# SDF4 (Stromal cell derived factor 4) in Chlorocebus sabaeus

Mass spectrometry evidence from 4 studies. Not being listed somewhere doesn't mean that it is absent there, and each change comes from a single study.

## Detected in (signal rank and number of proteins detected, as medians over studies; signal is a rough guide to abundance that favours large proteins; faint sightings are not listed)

- Vero E6 cells | no. 2500 of 5100 (2 studies, 2400 to 2500)
- Vero E6 cells (Chlorocebus sabaeus with Severe acute respiratory syndrome coronavirus 2) | no. 2500 of 4400 (3 studies, 920 to 2600)
- COS-7 cells | no. 3500 of 7900 (1 study)